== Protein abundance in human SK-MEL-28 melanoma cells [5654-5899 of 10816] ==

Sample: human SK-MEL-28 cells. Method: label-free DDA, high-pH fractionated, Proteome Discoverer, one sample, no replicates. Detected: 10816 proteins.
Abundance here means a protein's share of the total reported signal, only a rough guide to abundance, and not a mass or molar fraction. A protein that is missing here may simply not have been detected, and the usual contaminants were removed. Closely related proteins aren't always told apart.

{"Gene": "TAX1BP3", "Name": "Tax1-binding protein 3", "Share (ppm)": 11}
{"Gene": "CASP6", "Name": "Caspase-6", "Share (ppm)": 11}
{"Gene": "FUT8", "Name": "Alpha-(1,6)-fucosyltransferase", "Share (ppm)": 11}
{"Gene": "TMEM115", "Name": "Transmembrane protein 115", "Share (ppm)": 11}
{"Gene": "SLC25A46", "Name": "Mitochondrial outer membrane protein SLC25A46", "Share (ppm)": 11}
{"Gene": "SMAP1", "Name": "Stromal membrane-associated protein 1", "Share (ppm)": 11}
{"Gene": "PRKAB2", "Name": "5'-AMP-activated protein kinase subunit beta-2", "Share (ppm)": 11}
{"Gene": "ARRB1", "Name": "Beta-arrestin-1", "Share (ppm)": 11}
{"Gene": "ANPEP", "Name": "Aminopeptidase N", "Share (ppm)": 11}
{"Gene": "LIMK2", "Name": "LIM domain kinase 2", "Share (ppm)": 11}
{"Gene": "ZMYND11", "Name": "Zinc finger MYND domain-containing protein 11", "Share (ppm)": 11}
{"Gene": "GMEB2", "Name": "Glucocorticoid modulatory element-binding protein 2", "Share (ppm)": 11}
{"Gene": "POGK", "Name": "Pogo transposable element with KRAB domain", "Share (ppm)": 11}
{"Gene": "PIBF1", "Name": "Progesterone-induced-blocking factor 1", "Share (ppm)": 11}
{"Gene": "DYNC2H1", "Name": "Cytoplasmic dynein 2 heavy chain 1", "Share (ppm)": 11}
{"Gene": "TTC33", "Name": "Tetratricopeptide repeat protein 33", "Share (ppm)": 11}
{"Gene": "ZFHX3", "Name": "Zinc finger homeobox protein 3", "Share (ppm)": 11}
{"Gene": "KIFC3", "Name": "Kinesin-like protein KIFC3", "Share (ppm)": 11}
{"Gene": "USP25", "Name": "Ubiquitin carboxyl-terminal hydrolase 25", "Share (ppm)": 11}
{"Gene": "ATG12", "Name": "Ubiquitin-like protein ATG12", "Share (ppm)": 11}
{"Gene": "CNOT11", "Name": "CCR4-NOT transcription complex subunit 11", "Share (ppm)": 11}
{"Gene": "TREX1", "Name": "Three-prime repair exonuclease 1", "Share (ppm)": 11}
{"Gene": "CDKN2C", "Name": "Cyclin-dependent kinase 4 inhibitor C", "Share (ppm)": 11}
{"Gene": "BAK1", "Name": "Bcl-2 homologous antagonist/killer", "Share (ppm)": 11}
{"Gene": "VMA21", "Name": "Vacuolar ATPase assembly integral membrane protein VMA21", "Share (ppm)": 11}
{"Gene": "CCNDBP1", "Name": "Cyclin-D1-binding protein 1", "Share (ppm)": 11}
{"Gene": "NSMCE2", "Name": "E3 SUMO-protein ligase NSE2", "Share (ppm)": 11}
{"Gene": "SERINC1", "Name": "Serine incorporator 1", "Share (ppm)": 11}
{"Gene": "CREB1", "Name": "Cyclic AMP-responsive element-binding protein 1", "Share (ppm)": 11}
{"Gene": "MTARC2", "Name": "Mitochondrial amidoxime reducing component 2", "Share (ppm)": 11}
{"Gene": "TAPT1", "Name": "Transmembrane anterior posterior transformation protein 1 homolog", "Share (ppm)": 11}
{"Gene": "TMX4", "Name": "Thioredoxin-related transmembrane protein 4", "Share (ppm)": 11}
{"Gene": "INPP5K", "Name": "Inositol polyphosphate 5-phosphatase K", "Share (ppm)": 11}
{"Gene": "SLC19A1", "Name": "Reduced folate transporter", "Share (ppm)": 11}
{"Gene": "FMN2", "Name": "Formin-2", "Share (ppm)": 11}
{"Gene": "EMC9", "Name": "ER membrane protein complex subunit 9", "Share (ppm)": 11}
{"Gene": "NEO1", "Name": "Neogenin", "Share (ppm)": 11}
{"Gene": "MACROD1", "Name": "ADP-ribose glycohydrolase MACROD1", "Share (ppm)": 11}
{"Gene": "TMEM63B", "Name": "Mechanosensitive cation channel TMEM63B", "Share (ppm)": 11}
{"Gene": "GLTP", "Name": "Glycolipid transfer protein", "Share (ppm)": 11}
{"Gene": "TAF5L", "Name": "TAF5-like RNA polymerase II p300/CBP-associated factor-associated factor 65 kDa subunit 5L", "Share (ppm)": 11}
{"Gene": "MPHOSPH6", "Name": "M-phase phosphoprotein 6", "Share (ppm)": 11}
{"Gene": "MIA", "Name": "Melanoma-derived growth regulatory protein", "Share (ppm)": 10}
{"Gene": "MAPK7", "Name": "Mitogen-activated protein kinase 7", "Share (ppm)": 10}
{"Gene": "ZNF316", "Name": "Zinc finger protein 316", "Share (ppm)": 10}
{"Gene": "NDUFS6", "Name": "NADH dehydrogenase [ubiquinone] iron-sulfur protein 6, mitochondrial", "Share (ppm)": 10}
{"Gene": "MED25", "Name": "Mediator of RNA polymerase II transcription subunit 25", "Share (ppm)": 10}
{"Gene": "ATG2A", "Name": "Autophagy-related protein 2 homolog A", "Share (ppm)": 10}
{"Gene": "STIL", "Name": "SCL-interrupting locus protein", "Share (ppm)": 10}
{"Gene": "SOX5", "Name": "Transcription factor SOX-5", "Share (ppm)": 10}
{"Gene": "HEPH", "Name": "Hephaestin", "Share (ppm)": 10}
{"Gene": "WDR59", "Name": "GATOR2 complex protein WDR59", "Share (ppm)": 10}
{"Gene": "FAM204A", "Name": "Protein FAM204A", "Share (ppm)": 10}
{"Gene": "RGS12", "Name": "Regulator of G-protein signaling 12", "Share (ppm)": 10}
{"Gene": "CDKN2A", "Name": "Tumor suppressor ARF", "Share (ppm)": 10}
{"Gene": "RIC1", "Name": "Guanine nucleotide exchange factor subunit RIC1", "Share (ppm)": 10}
{"Gene": "POLR2M", "Name": "DNA-directed RNA polymerase II subunit GRINL1A", "Share (ppm)": 10}
{"Gene": "USP43", "Name": "Ubiquitin carboxyl-terminal hydrolase 43", "Share (ppm)": 10}
{"Gene": "PLEKHF2", "Name": "Pleckstrin homology domain-containing family F member 2", "Share (ppm)": 10}
{"Gene": "EFR3A", "Name": "Protein EFR3 homolog A", "Share (ppm)": 10}
{"Gene": "PRAME", "Name": "Melanoma antigen preferentially expressed in tumors", "Share (ppm)": 10}
{"Gene": "HAUS3", "Name": "HAUS augmin-like complex subunit 3", "Share (ppm)": 10}
{"Gene": "POLR2K", "Name": "DNA-directed RNA polymerases I, II, and III subunit RPABC4", "Share (ppm)": 10}
{"Gene": "SLC31A1", "Name": "High affinity copper uptake protein 1", "Share (ppm)": 10}
{"Gene": "TGFBR2", "Name": "TGF-beta receptor type-2", "Share (ppm)": 10}
{"Gene": "BTG3", "Name": "Protein BTG3", "Share (ppm)": 10}
{"Gene": "SLC7A8", "Name": "Large neutral amino acids transporter small subunit 2", "Share (ppm)": 10}
{"Gene": "RHBDF2", "Name": "Inactive rhomboid protein 2", "Share (ppm)": 10}
{"Gene": "MED29", "Name": "Mediator of RNA polymerase II transcription subunit 29", "Share (ppm)": 10}
{"Gene": "KIF18B", "Name": "Kinesin-like protein KIF18B", "Share (ppm)": 10}
{"Gene": "MED6", "Name": "Mediator of RNA polymerase II transcription subunit 6", "Share (ppm)": 10}
{"Gene": "CDC45", "Name": "Cell division control protein 45 homolog", "Share (ppm)": 10}
{"Gene": "FPGT", "Name": "Fucose-1-phosphate guanylyltransferase", "Share (ppm)": 10}
{"Gene": "NPAT", "Name": "Protein NPAT", "Share (ppm)": 10}
{"Gene": "PRDM10", "Name": "PR domain zinc finger protein 10", "Share (ppm)": 10}
{"Gene": "MTFR1", "Name": "Mitochondrial fission regulator 1", "Share (ppm)": 10}
{"Gene": "ADA", "Name": "Adenosine deaminase", "Share (ppm)": 10}
{"Gene": "TRPM7", "Name": "Transient receptor potential cation channel subfamily M member 7", "Share (ppm)": 10}
{"Gene": "KCTD3", "Name": "BTB/POZ domain-containing protein KCTD3", "Share (ppm)": 10}
{"Gene": "DOCK11", "Name": "Dedicator of cytokinesis protein 11", "Share (ppm)": 10}
{"Gene": "PCBD1", "Name": "Pterin-4-alpha-carbinolamine dehydratase", "Share (ppm)": 10}
{"Gene": "SPRED1", "Name": "Sprouty-related, EVH1 domain-containing protein 1", "Share (ppm)": 10}
{"Gene": "KLHL21", "Name": "Kelch-like protein 21", "Share (ppm)": 10}
{"Gene": "MRPS18C", "Name": "Small ribosomal subunit protein bS18m", "Share (ppm)": 10}
{"Gene": "CDYL", "Name": "Chromodomain Y-like protein", "Share (ppm)": 10}
{"Gene": "TRAF4", "Name": "TNF receptor-associated factor 4", "Share (ppm)": 10}
{"Gene": "RAD1", "Name": "Cell cycle checkpoint protein RAD1", "Share (ppm)": 10}
{"Gene": "MEAF6", "Name": "Chromatin modification-related protein MEAF6", "Share (ppm)": 10}
{"Gene": "RNF41", "Name": "E3 ubiquitin-protein ligase NRDP1", "Share (ppm)": 10}
{"Gene": "FEM1A", "Name": "Protein fem-1 homolog A", "Share (ppm)": 10}
{"Gene": "SP3", "Name": "Transcription factor Sp3", "Share (ppm)": 10}
{"Gene": "ISG15", "Name": "Ubiquitin-like protein ISG15", "Share (ppm)": 10}
{"Gene": "INSR", "Name": "Insulin receptor", "Share (ppm)": 10}
{"Gene": "FBXO6", "Name": "F-box only protein 6", "Share (ppm)": 10}
{"Gene": "UBOX5", "Name": "RING finger protein 37", "Share (ppm)": 10}
{"Gene": "TEX2", "Name": "Testis-expressed protein 2", "Share (ppm)": 10}
{"Gene": "DIP2C", "Name": "Disco-interacting protein 2 homolog C", "Share (ppm)": 10}
{"Gene": "ZNF664", "Name": "Zinc finger protein 664", "Share (ppm)": 10}
{"Gene": "C6orf120", "Name": "UPF0669 protein C6orf120", "Share (ppm)": 10}
{"Gene": "MICALL2", "Name": "MICAL-like protein 2", "Share (ppm)": 10}
{"Gene": "STRADA", "Name": "STE20-related kinase adapter protein alpha", "Share (ppm)": 10}
{"Gene": "PTPN13", "Name": "Tyrosine-protein phosphatase non-receptor type 13", "Share (ppm)": 10}
{"Gene": "LEF1", "Name": "Lymphoid enhancer-binding factor 1", "Share (ppm)": 10}
{"Gene": "SATB2", "Name": "DNA-binding protein SATB2", "Share (ppm)": 10}
{"Gene": "METTL5", "Name": "rRNA N(6)-adenosine-methyltransferase METTL5", "Share (ppm)": 10}
{"Gene": "CCP110", "Name": "Centriolar coiled-coil protein of 110 kDa", "Share (ppm)": 10}
{"Gene": "ERAP2", "Name": "Endoplasmic reticulum aminopeptidase 2", "Share (ppm)": 10}
{"Gene": "FBXO38", "Name": "F-box only protein 38", "Share (ppm)": 10}
{"Gene": "SPRYD4", "Name": "SPRY domain-containing protein 4", "Share (ppm)": 10}
{"Gene": "ZFC3H1", "Name": "Zinc finger C3H1 domain-containing protein", "Share (ppm)": 10}
{"Gene": "MGAT4A", "Name": "Alpha-1,3-mannosyl-glycoprotein 4-beta-N-acetylglucosaminyltransferase A", "Share (ppm)": 10}
{"Gene": "MYO15B", "Name": "Unconventional myosin-XVB", "Share (ppm)": 10}
{"Gene": "RSRC2", "Name": "Arginine/serine-rich coiled-coil protein 2", "Share (ppm)": 10}
{"Gene": "RBSN", "Name": "Rabenosyn-5", "Share (ppm)": 10}
{"Gene": "CTU1", "Name": "Cytoplasmic tRNA 2-thiolation protein 1", "Share (ppm)": 10}
{"Gene": "SFRP1", "Name": "Secreted frizzled-related protein 1", "Share (ppm)": 10}
{"Gene": "SDCBP2", "Name": "Syntenin-2", "Share (ppm)": 10}
{"Gene": "UBAP1", "Name": "Ubiquitin-associated protein 1", "Share (ppm)": 10}
{"Gene": "SNX25", "Name": "Sorting nexin-25", "Share (ppm)": 10}
{"Gene": "ATG101", "Name": "Autophagy-related protein 101", "Share (ppm)": 10}
{"Gene": "IRF9", "Name": "Interferon regulatory factor 9", "Share (ppm)": 10}
{"Gene": "TBC1D2", "Name": "TBC1 domain family member 2A", "Share (ppm)": 10}
{"Gene": "GRHL2", "Name": "Grainyhead-like protein 2 homolog", "Share (ppm)": 10}
{"Gene": "DGUOK", "Name": "Deoxyguanosine kinase, mitochondrial", "Share (ppm)": 10}
{"Gene": "LCP2", "Name": "Lymphocyte cytosolic protein 2", "Share (ppm)": 10}
{"Gene": "RBMS1", "Name": "RNA-binding motif, single-stranded-interacting protein 1", "Share (ppm)": 10}
{"Gene": "TK2", "Name": "Thymidine kinase 2, mitochondrial", "Share (ppm)": 10}
{"Gene": "METTL4", "Name": "N(6)-adenine-specific methyltransferase METTL4", "Share (ppm)": 10}
{"Gene": "DAGLB", "Name": "Diacylglycerol lipase-beta", "Share (ppm)": 10}
{"Gene": "VPS26C", "Name": "Vacuolar protein sorting-associated protein 26C", "Share (ppm)": 10}
{"Gene": "EXOC6", "Name": "Exocyst complex component 6", "Share (ppm)": 10}
{"Gene": "VRK3", "Name": "Serine/threonine-protein kinase VRK3", "Share (ppm)": 10}
{"Gene": "MET", "Name": "Hepatocyte growth factor receptor", "Share (ppm)": 10}
{"Gene": "SGK3", "Name": "Serine/threonine-protein kinase Sgk3", "Share (ppm)": 10}
{"Gene": "MCOLN1", "Name": "Mucolipin-1", "Share (ppm)": 10}
{"Gene": "CHD6", "Name": "Chromodomain-helicase-DNA-binding protein 6", "Share (ppm)": 10}
{"Gene": "ZNF579", "Name": "Zinc finger protein 579", "Share (ppm)": 10}
{"Gene": "ERCC6", "Name": "DNA excision repair protein ERCC-6", "Share (ppm)": 10}
{"Gene": "SLC26A2", "Name": "Sulfate transporter", "Share (ppm)": 10}
{"Gene": "CHRAC1", "Name": "Chromatin accessibility complex protein 1", "Share (ppm)": 9.9}
{"Gene": "LRP12", "Name": "Low-density lipoprotein receptor-related protein 12", "Share (ppm)": 9.9}
{"Gene": "ASMTL", "Name": "Probable bifunctional dTTP/UTP pyrophosphatase/methyltransferase protein", "Share (ppm)": 9.9}
{"Gene": "ATG2B", "Name": "Autophagy-related protein 2 homolog B", "Share (ppm)": 9.9}
{"Gene": "DNTTIP1", "Name": "Deoxynucleotidyltransferase terminal-interacting protein 1", "Share (ppm)": 9.9}
{"Gene": "MALSU1", "Name": "Mitochondrial assembly of ribosomal large subunit protein 1", "Share (ppm)": 9.9}
{"Gene": "MYEF2", "Name": "Myelin expression factor 2", "Share (ppm)": 9.9}
{"Gene": "AMBRA1", "Name": "Activating molecule in BECN1-regulated autophagy protein 1", "Share (ppm)": 9.9}
{"Gene": "ZNF827", "Name": "Zinc finger protein 827", "Share (ppm)": 9.9}
{"Gene": "SNAPC4", "Name": "snRNA-activating protein complex subunit 4", "Share (ppm)": 9.9}
{"Gene": "IFT81", "Name": "Intraflagellar transport protein 81 homolog", "Share (ppm)": 9.9}
{"Gene": "KCTD9", "Name": "BTB/POZ domain-containing protein KCTD9", "Share (ppm)": 9.8}
{"Gene": "PRPF18", "Name": "Pre-mRNA-splicing factor 18", "Share (ppm)": 9.8}
{"Gene": "OMA1", "Name": "Metalloendopeptidase OMA1, mitochondrial", "Share (ppm)": 9.8}
{"Gene": "SGF29", "Name": "SAGA-associated factor 29", "Share (ppm)": 9.8}
{"Gene": "GLCE", "Name": "D-glucuronyl C5-epimerase", "Share (ppm)": 9.8}
{"Gene": "INTS8", "Name": "Integrator complex subunit 8", "Share (ppm)": 9.8}
{"Gene": "SUCO", "Name": "SUN domain-containing ossification factor", "Share (ppm)": 9.8}
{"Gene": "RNF167", "Name": "E3 ubiquitin-protein ligase RNF167", "Share (ppm)": 9.8}
{"Gene": "MID1IP1", "Name": "Mid1-interacting protein 1", "Share (ppm)": 9.8}
{"Gene": "ATP10A", "Name": "Phospholipid-transporting ATPase VA", "Share (ppm)": 9.8}
{"Gene": "CHURC1", "Name": "Protein Churchill", "Share (ppm)": 9.8}
{"Gene": "SLC12A9", "Name": "Solute carrier family 12 member 9", "Share (ppm)": 9.8}
{"Gene": "LZTS2", "Name": "Leucine zipper putative tumor suppressor 2", "Share (ppm)": 9.8}
{"Gene": "NKAP", "Name": "NF-kappa-B-activating protein", "Share (ppm)": 9.8}
{"Gene": "TNRC6A", "Name": "Trinucleotide repeat-containing gene 6A protein", "Share (ppm)": 9.7}
{"Gene": "FUNDC2", "Name": "FUN14 domain-containing protein 2", "Share (ppm)": 9.7}
{"Gene": "MIEF1", "Name": "Mitochondrial dynamics protein MIEF1", "Share (ppm)": 9.7}
{"Gene": "TYRP1", "Name": "5,6-dihydroxyindole-2-carboxylic acid oxidase", "Share (ppm)": 9.7}
{"Gene": "VLDLR", "Name": "Very low-density lipoprotein receptor", "Share (ppm)": 9.7}
{"Gene": "R3HCC1", "Name": "R3H and coiled-coil domain-containing protein 1", "Share (ppm)": 9.7}
{"Gene": "DLG5", "Name": "Disks large homolog 5", "Share (ppm)": 9.7}
{"Gene": "SYVN1", "Name": "E3 ubiquitin-protein ligase synoviolin", "Share (ppm)": 9.7}
{"Gene": "TMEM68", "Name": "DGAT1/2-independent enzyme synthesizing storage lipids", "Share (ppm)": 9.7}
{"Gene": "C19orf47", "Name": "Uncharacterized protein C19orf47", "Share (ppm)": 9.7}
{"Gene": "YJU2B", "Name": "Probable splicing factor YJU2B", "Share (ppm)": 9.7}
{"Gene": "CKAP2L", "Name": "Cytoskeleton-associated protein 2-like", "Share (ppm)": 9.7}
{"Gene": "PTPN3", "Name": "Tyrosine-protein phosphatase non-receptor type 3", "Share (ppm)": 9.7}
{"Gene": "SHARPIN", "Name": "Sharpin", "Share (ppm)": 9.7}
{"Gene": "GTPBP8", "Name": "GTP-binding protein 8", "Share (ppm)": 9.7}
{"Gene": "DDHD1", "Name": "Phospholipase DDHD1", "Share (ppm)": 9.7}
{"Gene": "LIN54", "Name": "Protein lin-54 homolog", "Share (ppm)": 9.7}
{"Gene": "FOXRED2", "Name": "FAD-dependent oxidoreductase domain-containing protein 2", "Share (ppm)": 9.7}
{"Gene": "ERBB2", "Name": "Receptor tyrosine-protein kinase erbB-2", "Share (ppm)": 9.7}
{"Gene": "PPP3CB", "Name": "Serine/threonine-protein phosphatase 2B catalytic subunit beta isoform", "Share (ppm)": 9.7}
{"Gene": "TCP11L1", "Name": "T-complex protein 11-like protein 1", "Share (ppm)": 9.6}
{"Gene": "PHAF1", "Name": "Phagosome assembly factor 1", "Share (ppm)": 9.6}
{"Gene": "NDUFA1", "Name": "NADH dehydrogenase [ubiquinone] 1 alpha subcomplex subunit 1", "Share (ppm)": 9.6}
{"Gene": "ZNF697", "Name": "Zinc finger protein 697", "Share (ppm)": 9.6}
{"Gene": "RPS6KC1", "Name": "Ribosomal protein S6 kinase delta-1", "Share (ppm)": 9.6}
{"Gene": "SYK", "Name": "Tyrosine-protein kinase SYK", "Share (ppm)": 9.6}
{"Gene": "FEZ2", "Name": "Fasciculation and elongation protein zeta-2", "Share (ppm)": 9.6}
{"Gene": "SNX21", "Name": "Sorting nexin-21", "Share (ppm)": 9.6}
{"Gene": "THAP12", "Name": "52 kDa repressor of the inhibitor of the protein kinase", "Share (ppm)": 9.6}
{"Gene": "COA6", "Name": "Cytochrome c oxidase assembly factor 6 homolog", "Share (ppm)": 9.6}
{"Gene": "TGM2", "Name": "Protein-glutamine gamma-glutamyltransferase 2", "Share (ppm)": 9.6}
{"Gene": "CEP76", "Name": "Centrosomal protein of 76 kDa", "Share (ppm)": 9.6}
{"Gene": "ZNF609", "Name": "Zinc finger protein 609", "Share (ppm)": 9.6}
{"Gene": "HERPUD1", "Name": "Homocysteine-responsive endoplasmic reticulum-resident ubiquitin-like domain member 1 protein", "Share (ppm)": 9.6}
{"Gene": "KANSL1", "Name": "KAT8 regulatory NSL complex subunit 1", "Share (ppm)": 9.6}
{"Gene": "SLC6A15", "Name": "Sodium-dependent neutral amino acid transporter B(0)AT2", "Share (ppm)": 9.6}
{"Gene": "KAT14", "Name": "Cysteine-rich protein 2-binding protein", "Share (ppm)": 9.6}
{"Gene": "TFPI2", "Name": "Tissue factor pathway inhibitor 2", "Share (ppm)": 9.6}
{"Gene": "SORBS2", "Name": "Sorbin and SH3 domain-containing protein 2", "Share (ppm)": 9.6}
{"Gene": "TIMM10", "Name": "Mitochondrial import inner membrane translocase subunit Tim10", "Share (ppm)": 9.6}
{"Gene": "LIG4", "Name": "DNA ligase 4", "Share (ppm)": 9.6}
{"Gene": "LAMTOR2", "Name": "Ragulator complex protein LAMTOR2", "Share (ppm)": 9.6}
{"Gene": "NR2C2", "Name": "Nuclear receptor subfamily 2 group C member 2", "Share (ppm)": 9.5}
{"Gene": "ASXL2", "Name": "Putative Polycomb group protein ASXL2", "Share (ppm)": 9.5}
{"Gene": "ISCA1", "Name": "Iron-sulfur cluster assembly 1 homolog, mitochondrial", "Share (ppm)": 9.5}
{"Gene": "KATNA1", "Name": "Katanin p60 ATPase-containing subunit A1", "Share (ppm)": 9.5}
{"Gene": "AHR", "Name": "Aryl hydrocarbon receptor", "Share (ppm)": 9.5}
{"Gene": "ZCCHC4", "Name": "rRNA N(6)-adenosine-methyltransferase ZCCHC4", "Share (ppm)": 9.5}
{"Gene": "KLHL42", "Name": "Kelch-like protein 42", "Share (ppm)": 9.5}
{"Gene": "AP4B1", "Name": "AP-4 complex subunit beta-1", "Share (ppm)": 9.5}
{"Gene": "RLIG1", "Name": "RNA ligase 1", "Share (ppm)": 9.5}
{"Gene": "RAB2B", "Name": "Ras-related protein Rab-2B", "Share (ppm)": 9.5}
{"Gene": "HPS4", "Name": "BLOC-3 complex member HPS4", "Share (ppm)": 9.5}
{"Gene": "F8A1", "Name": "40-kDa huntingtin-associated protein", "Share (ppm)": 9.5}
{"Gene": "VPS39", "Name": "Vam6/Vps39-like protein", "Share (ppm)": 9.5}
{"Gene": "METAP1D", "Name": "Methionine aminopeptidase 1D, mitochondrial", "Share (ppm)": 9.5}
{"Gene": "CLCN2", "Name": "Chloride channel protein 2", "Share (ppm)": 9.5}
{"Gene": "TRAPPC1", "Name": "Trafficking protein particle complex subunit 1", "Share (ppm)": 9.5}
{"Gene": "ELP4", "Name": "Elongator complex protein 4", "Share (ppm)": 9.5}
{"Gene": "SCAMP4", "Name": "Secretory carrier-associated membrane protein 4", "Share (ppm)": 9.5}
{"Gene": "THBS1", "Name": "Thrombospondin-1", "Share (ppm)": 9.4}
{"Gene": "TWSG1", "Name": "Twisted gastrulation protein homolog 1", "Share (ppm)": 9.4}
{"Gene": "SKI", "Name": "Ski oncogene", "Share (ppm)": 9.4}
{"Gene": "ZBTB7A", "Name": "Zinc finger and BTB domain-containing protein 7A", "Share (ppm)": 9.4}
{"Gene": "HLA-DMB", "Name": "HLA class II histocompatibility antigen, DM beta chain", "Share (ppm)": 9.4}
{"Gene": "PDK1", "Name": "[Pyruvate dehydrogenase (acetyl-transferring)] kinase isozyme 1, mitochondrial", "Share (ppm)": 9.4}
{"Gene": "ARHGEF10L", "Name": "Rho guanine nucleotide exchange factor 10-like protein", "Share (ppm)": 9.4}
{"Gene": "BST1", "Name": "ADP-ribosyl cyclase/cyclic ADP-ribose hydrolase 2", "Share (ppm)": 9.4}
{"Gene": "CBLB", "Name": "E3 ubiquitin-protein ligase CBL-B", "Share (ppm)": 9.4}
{"Gene": "GUSB", "Name": "Beta-glucuronidase", "Share (ppm)": 9.4}
{"Gene": "DPYSL4", "Name": "Dihydropyrimidinase-related protein 4", "Share (ppm)": 9.4}
{"Gene": "KLC3", "Name": "Kinesin light chain 3", "Share (ppm)": 9.4}
{"Gene": "KLHL22", "Name": "Kelch-like protein 22", "Share (ppm)": 9.4}
{"Gene": "COA1", "Name": "Cytochrome c oxidase assembly factor 1 homolog", "Share (ppm)": 9.4}
{"Gene": "SMPD2", "Name": "Sphingomyelin phosphodiesterase 2", "Share (ppm)": 9.4}
{"Gene": "DDR2", "Name": "Discoidin domain-containing receptor 2", "Share (ppm)": 9.4}
{"Gene": "TADA1", "Name": "Transcriptional adapter 1", "Share (ppm)": 9.4}
{"Gene": "TDP2", "Name": "Tyrosyl-DNA phosphodiesterase 2", "Share (ppm)": 9.3}
{"Gene": "MTFMT", "Name": "Methionyl-tRNA formyltransferase, mitochondrial", "Share (ppm)": 9.3}
{"Gene": "CTU2", "Name": "Cytoplasmic tRNA 2-thiolation protein 2", "Share (ppm)": 9.3}
{"Gene": "INPP5B", "Name": "Type II inositol 1,4,5-trisphosphate 5-phosphatase", "Share (ppm)": 9.3}
{"Gene": "HNMT", "Name": "Histamine N-methyltransferase", "Share (ppm)": 9.3}